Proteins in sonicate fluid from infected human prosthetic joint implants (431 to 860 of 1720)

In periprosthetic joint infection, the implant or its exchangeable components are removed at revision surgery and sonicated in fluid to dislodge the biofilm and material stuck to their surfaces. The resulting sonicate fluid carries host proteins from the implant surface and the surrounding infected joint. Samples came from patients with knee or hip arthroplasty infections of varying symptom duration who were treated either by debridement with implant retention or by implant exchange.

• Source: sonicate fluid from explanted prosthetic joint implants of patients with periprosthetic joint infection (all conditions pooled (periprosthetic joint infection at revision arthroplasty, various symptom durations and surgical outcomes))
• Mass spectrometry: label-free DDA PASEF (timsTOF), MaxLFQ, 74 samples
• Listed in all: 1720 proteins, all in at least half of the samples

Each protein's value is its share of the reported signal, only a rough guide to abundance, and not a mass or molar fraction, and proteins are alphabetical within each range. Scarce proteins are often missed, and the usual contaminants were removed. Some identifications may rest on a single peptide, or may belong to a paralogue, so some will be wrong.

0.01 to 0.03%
• Putative protein-lysine deacylase ABHD14B (ABHD14B)
• Very long-chain specific acyl-CoA dehydrogenase, mitochondrial (ACADVL)
• Arf-GAP with coiled-coil, ANK repeat and PH domain-containing protein 1 (ACAP1)
• Acetyl-CoA acetyltransferase, mitochondrial (ACAT1)
• ATP-citrate synthase (ACLY)
• Aconitate hydratase, mitochondrial (ACO2)
• Alpha-actinin-4 (ACTN4)
• Alpha-centractin (ACTR1A)
• Beta-adducin (ADD2)
• Adhesion G protein-coupled receptor E5 (ADGRE5)
• Alcohol dehydrogenase class-3 (ADH5)
• Adenosine kinase (ADK)
• Adenylosuccinate synthetase isozyme 2 (ADSS2)
• Adenosylhomocysteinase (AHCY)
• Neuroblast differentiation-associated protein AHNAK (AHNAK)
• Aldo-keto reductase family 1 member A1 (AKR1A1)
• Aldo-keto reductase family 1 member C3 (AKR1C3)
• Aflatoxin B1 aldehyde reductase member 2 (AKR7A2)
• Delta-aminolevulinic acid dehydratase (ALAD)
• Aldehyde dehydrogenase 1A1 (ALDH1A1)
• Aldehyde dehydrogenase, mitochondrial (ALDH2)
• AMP deaminase 3 (AMPD3)
• Acidic leucine-rich nuclear phosphoprotein 32 family member B (ANP32B)
• Acidic leucine-rich nuclear phosphoprotein 32 family member E (ANP32E)
• Aminopeptidase N (ANPEP)
• Annexin A7 (ANXA7)
• AP-1 complex subunit beta-1 (AP1B1)
• AP-2 complex subunit alpha-1 (AP2A1)
• AP-2 complex subunit beta (AP2B1)
• AP-2 complex subunit mu (AP2M1)
• AP-2 complex subunit sigma (AP2S1)
• DNA repair nuclease/redox regulator APEX1 (APEX1)
• Adenine phosphoribosyltransferase (APRT)
• Arf-GAP with Rho-GAP domain, ANK repeat and PH domain-containing protein 1 (ARAP1)
• ADP-ribosylation factor 4 (ARF4)
• Rho GTPase-activating protein 9 (ARHGAP9)
• PRA1 family protein 3 (ARL6IP5)
• ADP-ribosylation factor-like protein 8B (ARL8B)
• Beta-arrestin-2 (ARRB2)
• Asporin (ASPN)
• Ubiquitin-like-conjugating enzyme ATG3 (ATG3)
• Bifunctional purine biosynthesis protein ATIC (ATIC)
• Atlastin-3 (ATL3)
• Sodium/potassium-transporting ATPase subunit alpha-1 (ATP1A1)
• Sarcoplasmic/endoplasmic reticulum calcium ATPase 2 (ATP2A2)
• Sarcoplasmic/endoplasmic reticulum calcium ATPase 3 (ATP2A3)
• ATP synthase F(1) complex subunit alpha, mitochondrial (ATP5F1A)
• ATP synthase F(0) complex subunit f, mitochondrial (ATP5MF)
• ATP synthase peripheral stalk subunit d, mitochondrial (ATP5PD)
• ATP synthase peripheral stalk subunit OSCP, mitochondrial (ATP5PO)
• V-type proton ATPase 16 kDa proteolipid subunit c (ATP6V0C)
• V-type proton ATPase subunit C 1 (ATP6V1C1)
• V-type proton ATPase subunit E 1 (ATP6V1E1)
• V-type proton ATPase subunit G 1 (ATP6V1G1)
• B-cell receptor-associated protein 31 (BCAP31)
• Bisphosphoglycerate mutase (BPGM)
• ADP-ribosyl cyclase/cyclic ADP-ribose hydrolase 2 (BST1)
• Complement C2 (C2)
• C4b-binding protein beta chain (C4BPB)
• Calmodulin-1 (CALM1)
• Cullin-associated NEDD8-dissociated protein 1 (CAND1)
• Calpain-1 catalytic subunit (CAPN1)
• Calpain small subunit 1 (CAPNS1)
• F-actin-capping protein subunit alpha-2 (CAPZA2)
• Carbonyl reductase [NADPH] 1 (CBR1)
• Chromobox protein homolog 3 (CBX3)
• T-complex protein 1 subunit beta (CCT2)
• T-complex protein 1 subunit gamma (CCT3)
• T-complex protein 1 subunit delta (CCT4)
• T-complex protein 1 subunit epsilon (CCT5)
• T-complex protein 1 subunit zeta (CCT6A)
• T-complex protein 1 subunit eta (CCT7)
• T-complex protein 1 subunit theta (CCT8)
• CD59 glycoprotein (CD59)
• CD5 antigen-like (CD5L)
• CD63 antigen (CD63)
• Hsp90 co-chaperone Cdc37 (CDC37)
• Cell adhesion molecule CEACAM1 (CEACAM1)
• Complement factor D (CFD)
• Complement factor I (CFI)
• Chitinase-3-like protein 1 (CHI3L1)
• Cytoskeleton-associated protein 4 (CKAP4)
• Tetranectin (CLEC3B)
• UMP-CMP kinase (CMPK1)
• Cytosolic non-specific dipeptidase (CNDP2)
• Calponin-2 (CNN2)
• Collagen alpha-1(XII) chain (COL12A1)
• Collagen alpha-1(XIV) chain (COL14A1)
• Collagen alpha-1(XVIII) chain (COL18A1)
• Collagen alpha-1(V) chain (COL5A1)
• Cartilage oligomeric matrix protein (COMP)
• Coatomer subunit alpha (COPA)
• Coatomer subunit beta (COPB1)
• Coronin-1C (CORO1C)
• Coronin-7 (CORO7)
• Coactosin-like protein (COTL1)
• Cytochrome c oxidase subunit 4 isoform 1, mitochondrial (COX4I1)
• Cytochrome c oxidase subunit 6C (COX6C)
• Copine-1 (CPNE1)
• Cartilage acidic protein 1 (CRTAC1)
• Citrate synthase, mitochondrial (CS)
• Exportin-2 (CSE1L)
• Tyrosine-protein kinase CSK (CSK)
• Cytochrome c (CYCS)
• Cytoplasmic FMR1-interacting protein 1 (CYFIP1)
• Cytochrome P450 4F3 (CYP4F3)
• CYFIP-related Rac1 interactor B (CYRIB)
• Aspartate--tRNA ligase, cytoplasmic (DARS1)
• Drebrin-like protein (DBNL)
• Dolichyl-diphosphooligosaccharide--protein glycosyltransferase 48 kDa subunit (DDOST)
• D-dopachrome decarboxylase (DDT)
• Probable ATP-dependent RNA helicase DDX17 (DDX17)
• Spliceosome RNA helicase DDX39B (DDX39B)
• Protein DEK (DEK)
• Dehydrogenase/reductase SDR family member 7 (DHRS7)
• ATP-dependent RNA helicase A (DHX9)
• Dematin (DMTN)
• Dynamin-2 (DNM2)
• Dedicator of cytokinesis protein 2 (DOCK2)
• Cytoplasmic dynein 1 heavy chain 1 (DYNC1H1)
• Dysferlin (DYSF)
• Extracellular matrix protein 1 (ECM1)
• Elongation factor 1-beta (EEF1B2)
• Elongation factor 1-delta (EEF1D)
• EGF-containing fibulin-like extracellular matrix protein 1 (EFEMP1)
• Eukaryotic translation initiation factor 2 subunit 3 (EIF2S3)
• Elongin-C (ELOC)
• Epoxide hydrolase 1 (EPHX1)
• Eosinophil peroxidase (EPX)
• ERO1-like protein alpha (ERO1A)
• S-formylglutathione hydrolase (ESD)
• Ezrin (EZR)
• Coagulation factor X (F10)
• Coagulation factor XII (F12)
• Coagulation factor XIII B chain (F13B)
• Fibrillin-1 (FBN1)
• Fructose-1,6-bisphosphatase 1 (FBP1)
• Low affinity immunoglobulin gamma Fc region receptor III-B (FCGR3B)
• Ficolin-1 (FCN1)
• Ficolin-3 (FCN3)
• Fetuin-B (FETUB)
• Peptidyl-prolyl cis-trans isomerase FKBP1A (FKBP1A)
• Protein flightless-1 homolog (FLII)
• Flotillin-1 (FLOT1)
• Flotillin-2 (FLOT2)
• Fascin (FSCN1)
• Glutamate--cysteine ligase regulatory subunit (GCLM)
• GDP-L-fucose synthase (GFUS)
• Golgi-associated plant pathogenesis-related protein 1 (GLIPR2)
• Lactoylglutathione lyase (GLO1)
• Glutamate dehydrogenase 1, mitochondrial (GLUD1)
• Glutamine synthetase (GLUL)
• Guanine nucleotide-binding protein G(i) subunit alpha-3 (GNAI3)
• Guanine nucleotide-binding protein G(s) subunit alpha isoforms short (GNAS)
• Guanine nucleotide-binding protein G(I)/G(S)/G(T) subunit beta-1 (GNB1)
• Aspartate aminotransferase, mitochondrial (GOT2)
• Transmembrane glycoprotein NMB (GPNMB)
• Glutathione peroxidase 3 (GPX3)
• Glyoxylate reductase/hydroxypyruvate reductase (GRHPR)
• Glycogenin-1 (GYG1)
• Glycogen [starch] synthase, muscle (GYS1)
• Histone H1.10 (H1-10)
• Histone H1.3 (H1-3)
• Trifunctional enzyme subunit beta, mitochondrial (HADHB)
• Hydroxyacylglutathione hydrolase, mitochondrial (HAGH)
• Hepatoma-derived growth factor (HDGF)
• Heme-binding protein 1 (HEBP1)
• Adenosine 5'-monophosphoramidase HINT1 (HINT1)
• Hexokinase-1 (HK1)
• HLA class I histocompatibility antigen, B alpha chain (HLA-B)
• HLA class II histocompatibility antigen, DR alpha chain (HLA-DRA)
• HLA class II histocompatibility antigen, DRB1 beta chain (HLA-DRB1)
• Non-histone chromosomal protein HMG-17 (HMGN2)
• Heterogeneous nuclear ribonucleoprotein A/B (HNRNPAB)
• Heterogeneous nuclear ribonucleoprotein H2 (HNRNPH2)
• Heterogeneous nuclear ribonucleoprotein H3 (HNRNPH3)
• Heterogeneous nuclear ribonucleoprotein L (HNRNPL)
• Heterogeneous nuclear ribonucleoprotein M (HNRNPM)
• Heterogeneous nuclear ribonucleoprotein U-like protein 1 (HNRNPUL1)
• Heterochromatin protein 1-binding protein 3 (HP1BP3)
• Haptoglobin-related protein (HPR)
• Hypoxanthine-guanine phosphoribosyltransferase (HPRT1)
• 3-hydroxyacyl-CoA dehydrogenase type-2 (HSD17B10)
• Estradiol 17-beta-dehydrogenase 11 (HSD17B11)
• Very-long-chain 3-oxoacyl-CoA reductase (HSD17B12)
• Peroxisomal multifunctional enzyme type 2 (HSD17B4)
• Heat shock 70 kDa protein 4 (HSPA4)
• Stress-70 protein, mitochondrial (HSPA9)
• 60 kDa heat shock protein, mitochondrial (HSPD1)
• Basement membrane-specific heparan sulfate proteoglycan core protein (HSPG2)
• Serine protease HTRA1 (HTRA1)
• Isocitrate dehydrogenase [NADP] cytoplasmic (IDH1)
• Insulin-like growth factor-binding protein complex acid labile subunit (IGFALS)
• Immunoglobulin heavy variable 2-70D (IGHV2-70D)
• Immunoglobulin kappa variable 1-17 (IGKV1-17)
• Immunoglobulin lambda variable 3-19 (IGLV3-19)
• Immunoglobulin lambda variable 3-25 (IGLV3-25)
• Inosine-5'-monophosphate dehydrogenase 2 (IMPDH2)
• Phosphatidylinositol 3,4,5-trisphosphate 5-phosphatase 1 (INPP5D)
• Integrin beta-1 (ITGB1)
• Inter-alpha-trypsin inhibitor heavy chain H3 (ITIH3)
• Plasma kallikrein (KLKB1)
• Importin subunit beta-1 (KPNB1)
• Lysosome-associated membrane glycoprotein 1 (LAMP1)
• Lysosome-associated membrane glycoprotein 2 (LAMP2)
• Cytosol aminopeptidase (LAP3)
• LIM and SH3 domain protein 1 (LASP1)
• Galectin-3 (LGALS3)
• Vesicular integral-membrane protein VIP36 (LMAN2)
• Lamin-B1 (LMNB1)
• Protein-lysine 6-oxidase (LOX)
• Leucine-rich alpha-2-glycoprotein (LRG1)
• Lymphocyte-specific protein 1 (LSP1)
• Dual specificity mitogen-activated protein kinase kinase 1 (MAP2K1)
• Mitogen-activated protein kinase 1 (MAPK1)
• Mitogen-activated protein kinase 14 (MAPK14)
• Mitogen-activated protein kinase 3 (MAPK3)
• Mast cell-expressed membrane protein 1 (MCEMP1)
• Malignant T-cell-amplified sequence 1 (MCTS1)
• Malate dehydrogenase, cytoplasmic (MDH1)
• NAD-dependent malic enzyme, mitochondrial (ME2)
• Interstitial collagenase (MMP1)
• 72 kDa type IV collagenase (MMP2)
• MOB kinase activator 1B (MOB1B)
• 55 kDa erythrocyte membrane protein (MPP1)
• Cytochrome c oxidase subunit 2 (MT-CO2)
• C-1-tetrahydrofolate synthase, cytoplasmic (MTHFD1)
• Myotrophin (MTPN)
• Major vault protein (MVP)
• Matrix-remodeling-associated protein 5 (MXRA5)
• Myeloid-derived growth factor (MYDGF)
• Marginal zone B- and B1-cell-specific protein (MZB1)
• Nascent polypeptide-associated complex subunit alpha, muscle-specific form (NACA)
• N-acetylneuraminate-9-phosphate synthase (NANS)
• Nucleosome assembly protein 1-like 4 (NAP1L4)
• Alpha-soluble NSF attachment protein (NAPA)
• Nucleolin (NCL)
• NLR family CARD domain-containing protein 4 (NLRC4)
• Nucleoside diphosphate kinase A (NME1)
• NAD(P) transhydrogenase, mitochondrial (NNT)
• NPC intracellular cholesterol transporter 2 (NPC2)
• Vesicle-fusing ATPase (NSF)
• Nuclear transport factor 2 (NUTF2)
• Mimecan (OGN)
• Obg-like ATPase 1 (OLA1)
• Olfactomedin-like protein 3 (OLFML3)
• Proliferation-associated protein 2G4 (PA2G4)
• Polyadenylate-binding protein 1 (PABPC1)
• Protein-arginine deiminase type-2 (PADI2)
• Platelet-activating factor acetylhydrolase IB subunit beta (PAFAH1B1)
• Parkinson disease protein 7 (PARK7)
• Poly(rC)-binding protein 2 (PCBP2)
• Protein-L-isoaspartate(D-aspartate) O-methyltransferase (PCMT1)
• Programmed cell death 6-interacting protein (PDCD6IP)
• Protein disulfide-isomerase A4 (PDIA4)
• Protein disulfide-isomerase A6 (PDIA6)
• Phosphatidylethanolamine-binding protein 1 (PEBP1)
• Platelet factor 4 (PF4)
• 14 kDa phosphohistidine phosphatase (PHPT1)
• Phosphatidylinositol 5-phosphate 4-kinase type-2 alpha (PIP4K2A)
• Phospholipase B-like 1 (PLBD1)
• Perilipin-3 (PLIN3)
• Purine nucleoside phosphorylase (PNP)
• Platelet basic protein (PPBP)
• Serine/threonine-protein phosphatase 2A 65 kDa regulatory subunit A alpha isoform (PPP2R1A)
• Thioredoxin-dependent peroxide reductase, mitochondrial (PRDX3)
• Prolargin (PRELP)
• Bone marrow proteoglycan (PRG2)
• cAMP-dependent protein kinase catalytic subunit alpha (PRKACA)
• Protein kinase C delta type (PRKCD)
• Glucosidase 2 subunit beta (PRKCSH)
• DNA-dependent protein kinase catalytic subunit (PRKDC)
• Ribose-phosphate pyrophosphokinase 1 (PRPS1)
• Prosaposin (PSAP)
• Proteasome subunit alpha type-3 (PSMA3)
• Proteasome subunit alpha type-5 (PSMA5)
• Proteasome subunit alpha type-6 (PSMA6)
• Proteasome subunit beta type-1 (PSMB1)
• Proteasome subunit beta type-3 (PSMB3)
• Proteasome subunit beta type-4 (PSMB4)
• 26S proteasome regulatory subunit 4 (PSMC1)
• 26S proteasome regulatory subunit 6A (PSMC3)
• 26S proteasome regulatory subunit 10B (PSMC6)
• 26S proteasome non-ATPase regulatory subunit 1 (PSMD1)
• 26S proteasome non-ATPase regulatory subunit 2 (PSMD2)
• 26S proteasome non-ATPase regulatory subunit 3 (PSMD3)
• 26S proteasome non-ATPase regulatory subunit 6 (PSMD6)
• Proteasome activator complex subunit 1 (PSME1)
• Proteasome activator complex subunit 2 (PSME2)
• Paraspeckle component 1 (PSPC1)
• Polypyrimidine tract-binding protein 1 (PTBP1)
• Prostaglandin E synthase 3 (PTGES3)
• Receptor-type tyrosine-protein phosphatase C (PTPRC)
• Pregnancy zone protein (PZP)
• Sulfhydryl oxidase 1 (QSOX1)
• Ras-related protein Rab-31 (RAB31)
• Ras-related protein Rab-3D (RAB3D)
• Ras-related protein Rab-8A (RAB8A)
• Ras-related protein Rab-8B (RAB8B)
• Ras-related C3 botulinum toxin substrate 1 (RAC1)
• Small ribosomal subunit protein RACK1 (RACK1)
• Ras-related protein Ral-B (RALB)
• Ras-related protein Rap-1A (RAP1A)
• Ras-related protein Rap-2b (RAP2B)
• RNA-binding motif protein, X chromosome (RBMX)
• Resistin (RETN)
• Aminopeptidase B (RNPEP)
• Ribose-5-phosphate isomerase (RPIA)
• Large ribosomal subunit protein uL16 (RPL10)
• Large ribosomal subunit protein uL1 (RPL10A)
• Large ribosomal subunit protein eL13 (RPL13)
• Large ribosomal subunit protein uL13 (RPL13A)
• Large ribosomal subunit protein eL14 (RPL14)
• Large ribosomal subunit protein eL15 (RPL15)
• Large ribosomal subunit protein eL18 (RPL18)
• Large ribosomal subunit protein eL20 (RPL18A)
• Large ribosomal subunit protein eL21 (RPL21)
• Large ribosomal subunit protein eL22 (RPL22)
• Large ribosomal subunit protein uL14 (RPL23)
• Large ribosomal subunit protein uL24 (RPL26)
• Large ribosomal subunit protein eL27 (RPL27)
• Large ribosomal subunit protein eL28 (RPL28)
• Large ribosomal subunit protein uL3 (RPL3)
• Large ribosomal subunit protein eL30 (RPL30)
• Large ribosomal subunit protein uL18 (RPL5)
• Large ribosomal subunit protein eL6 (RPL6)
• Large ribosomal subunit protein uL30 (RPL7)
• Large ribosomal subunit protein uL6 (RPL9)
• Large ribosomal subunit protein uL10 (RPLP0)
• Large ribosomal subunit protein P2 (RPLP2)
• Dolichyl-diphosphooligosaccharide--protein glycosyltransferase subunit 1 (RPN1)
• Dolichyl-diphosphooligosaccharide--protein glycosyltransferase subunit 2 (RPN2)
• Small ribosomal subunit protein eS10 (RPS10)
• Small ribosomal subunit protein uS17 (RPS11)
• Small ribosomal subunit protein eS12 (RPS12)
• Small ribosomal subunit protein uS15 (RPS13)
• Small ribosomal subunit protein uS11 (RPS14)
• Small ribosomal subunit protein eS17 (RPS17)
• Small ribosomal subunit protein uS5 (RPS2)
• Small ribosomal subunit protein uS10 (RPS20)
• Small ribosomal subunit protein uS12 (RPS23)
• Small ribosomal subunit protein eS25 (RPS25)
• Small ribosomal subunit protein uS3 (RPS3)
• Small ribosomal subunit protein eS1 (RPS3A)
• Small ribosomal subunit protein uS7 (RPS5)
• Small ribosomal subunit protein eS7 (RPS7)
• Small ribosomal subunit protein uS2 (RPSA)
• Reticulon-4 (RTN4)
• RuvB-like 1 (RUVBL1)
• Serum amyloid A-1 protein (SAA1)
• Phosphatidylinositol-3-phosphatase SAC1 (SACM1L)
• Deoxynucleoside triphosphate triphosphohydrolase SAMHD1 (SAMHD1)
• Small COPII coat GTPase SAR1A (SAR1A)
• Secretory carrier-associated membrane protein 2 (SCAMP2)
• Sterol carrier protein 2 (SCP2)
• Signal peptidase complex catalytic subunit SEC11A (SEC11A)
• Vesicle-trafficking protein SEC22b (SEC22B)
• Septin-2 (SEPTIN2)
• Septin-7 (SEPTIN7)
• Kallistatin (SERPINA4)
• Corticosteroid-binding globulin (SERPINA6)
• Serpin B10 (SERPINB10)
• Serpin B6 (SERPINB6)
• Serpin H1 (SERPINH1)
• Protein SET (SET)
• Splicing factor, proline- and glutamine-rich (SFPQ)
• Adapter SH3BGRL (SH3BGRL)
• Mitochondrial 2-oxoglutarate/malate carrier protein (SLC25A11)
• Solute carrier family 2, facilitated glucose transporter member 3 (SLC2A3)
• Alpha-synuclein (SNCA)
• Staphylococcal nuclease domain-containing protein 1 (SND1)
• Small nuclear ribonucleoprotein Sm D3 (SNRPD3)
• Small nuclear ribonucleoprotein E (SNRPE)
• Sorting nexin-3 (SNX3)
• Superoxide dismutase [Cu-Zn] (SOD1)
• Secreted phosphoprotein 24 (SPP2)
• Spectrin alpha chain, non-erythrocytic 1 (SPTAN1)
• Sorcin (SRI)
• Signal recognition particle 14 kDa protein (SRP14)
• Serine/arginine-rich splicing factor 1 (SRSF1)
• Translocon-associated protein subunit alpha (SSR1)
• Signal transducer and activator of transcription 3 (STAT3)
• Stress-induced-phosphoprotein 1 (STIP1)
• Serine/threonine-protein kinase 26 (STK26)
• Serine/threonine-protein kinase 4 (STK4)
• Dolichyl-diphosphooligosaccharide--protein glycosyltransferase subunit STT3A (STT3A)
• Syntaxin-binding protein 2 (STXBP2)
• Sulfotransferase 1A1 (SULT1A1)
• Small ubiquitin-related modifier 2 (SUMO2)
• Surfeit locus protein 4 (SURF4)
• Tyrosine-protein kinase SYK (SYK)
• Heterogeneous nuclear ribonucleoprotein Q (SYNCRIP)
• Transgelin-2 (TAGLN2)
• T-complex protein 1 subunit alpha (TCP1)
• Transferrin receptor protein 1 (TFRC)
• Thrombospondin-1 (THBS1)
• Protein THEMIS2 (THEMIS2)
• Transmembrane emp24 domain-containing protein 10 (TMED10)
• Transmembrane emp24 domain-containing protein 9 (TMED9)
• Cell cycle control protein 50A (TMEM30A)
• Tumor necrosis factor alpha-induced protein 8 (TNFAIP8)
• Tripeptidyl-peptidase 1 (TPP1)
• Translationally-controlled tumor protein (TPT1)
• Titin (TTN)
• Tubulin alpha-1C chain (TUBA1C)
• Elongation factor Tu, mitochondrial (TUFM)
• Twinfilin-2 (TWF2)
• Thioredoxin domain-containing protein 5 (TXNDC5)
• Thioredoxin-like protein 1 (TXNL1)
• Thymidine phosphorylase (TYMP)
• Ubiquitin-conjugating enzyme E2 L3 (UBE2L3)
• Ubiquitin-conjugating enzyme E2 N (UBE2N)
• Ubiquitin-conjugating enzyme E2 variant 1 (UBE2V1)
• UTP--glucose-1-phosphate uridylyltransferase (UGP2)
• Cytochrome b-c1 complex subunit 2, mitochondrial (UQCRC2)
• Ubiquitin carboxyl-terminal hydrolase 14 (USP14)
• Ubiquitin carboxyl-terminal hydrolase 5 (USP5)
• Vesicle-associated membrane protein-associated protein A (VAPA)
• Vinculin (VCL)
• Non-selective voltage-gated ion channel VDAC2 (VDAC2)
• Vacuolar protein sorting-associated protein 26A (VPS26A)
• Vacuolar protein sorting-associated protein 29 (VPS29)
• Vacuolar protein sorting-associated protein 35 (VPS35)
• Vacuolar protein sorting-associated protein 4B (VPS4B)
• von Willebrand factor (VWF)
• Tryptophan--tRNA ligase, cytoplasmic (WARS1)
• Exportin-1 (XPO1)
• X-ray repair cross-complementing protein 5 (XRCC5)
• X-ray repair cross-complementing protein 6 (XRCC6)
• Zyxin (ZYX)